# Actl6a (Actin-like protein 6A), Rattus norvegicus

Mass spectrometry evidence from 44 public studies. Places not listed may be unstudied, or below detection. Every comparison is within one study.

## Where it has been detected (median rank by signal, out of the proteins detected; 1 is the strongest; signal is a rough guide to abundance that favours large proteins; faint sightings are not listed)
• heart primordium — rank 570 of 7200 (1 study)
• thymus — rank 440 of 3800 (1 study)
• R28 cells — rank 510 of 4200 (1 study)
• primitive heart tube — rank 720 of 7100 (1 study)
• ovary — rank 500 of 2400 (1 study)
• INS-1E cells — rank 930 of 6300 (2 studies, 880 to 980)
• INS-1 cells — rank 1100 of 5000 (1 study)
• prostate — rank 960 of 3900 (1 study)
• kidney tubules — rank 1200 of 5900 (1 study)
• lung — rank 1500 of 7600 (2 studies, 1100 to 1900)
• glomerulus — rank 1500 of 6200 (1 study)
• atrial cardiomyocytes — rank 1300 of 4400 (1 study)
• PC12 cells — rank 1300 of 3700 (2 studies, 890 to 1600)
• cardiomyocytes — rank 1500 of 5500 (1 study)
• NR8383 cells — rank 1700 of 6000 (1 study)
• astrocytes — rank 1400 of 3700 (1 study)
• left atrium — rank 1800 of 5600 (1 study)
• testis — rank 1600 of 4400 (2 studies, 1300 to 1900)
• cultured neuronal cells — rank 2000 of 6300 (1 study)
• submandibular gland — rank 1700 of 4700 (1 study)
• bone marrow mesenchymal stromal cells — rank 2200 of 7300 (1 study)
• right atrium — rank 2000 of 5700 (1 study)
• RCS cells — rank 1500 of 3400 (1 study)
• kidney — rank 2300 of 7300 (3 studies, 1700 to 2800)
• right ventricle — rank 2000 of 5300 (1 study)
• left ventricle — rank 2200 of 5400 (1 study)
• liver — rank 2100 of 4300 (4 studies, 2000 to 2800)
• heart left ventricle — rank 2000 of 3900 (1 study)
• skeletal muscle — rank 2000 of 3400 (1 study)
• cardiomyocyte-neuron co-culture — rank 1700 of 2500 (1 study)
• Sertoli cells — rank 2500 of 4400 (1 study)
• spermatids — rank 2400 of 4200 (1 study)
• heart — rank 2600 of 4600 (5 studies, 1900 to 2700)
• trigeminal ganglion — rank 2700 of 4800 (1 study)
• neurointermediate lobe of pituitary — rank 3400 of 7400 (2 studies, 3100 to 3800)
• spermatocytes — rank 2700 of 4300 (1 study)
• hippocampus — rank 3800 of 7300 (2 studies, 2500 to 5100)
• cortical neurons — rank 3100 of 4700 (1 study)
• spinal cord — rank 4100 of 6900 (2 studies, 3900 to 4200)

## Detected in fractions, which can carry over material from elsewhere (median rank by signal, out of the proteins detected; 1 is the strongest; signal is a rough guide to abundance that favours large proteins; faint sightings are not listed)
• INS-1E cells, nucleus — rank 560 of 9300 (1 study)
• INS-1E cells, membranes — rank 910 of 9300 (1 study)
• INS-1E cells, cytoplasm — rank 1300 of 6800 (1 study)

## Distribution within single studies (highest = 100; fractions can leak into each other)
• testis 100, lung 59, kidney 47, skeletal muscle 46
• fractions of INS-1E cells: nucleus 100, membranes 36, whole 33, cytoplasm 26

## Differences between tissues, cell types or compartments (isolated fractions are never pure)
• femoral bone tissue of rats | defect callus with scaffold vs contralateral bone, diabetic rats, 21 days | 1.4-fold lower (n=4)
• Rattus norvegicus INS-1E cells | cytoplasm vs total lysate | 1.6-fold lower (n=3)
• Rattus norvegicus INS-1E cells | nucleus vs total lysate | 2.9-fold higher (n=3)
• Rattus norvegicus | testis vs kidney | 2.2-fold higher (n=4)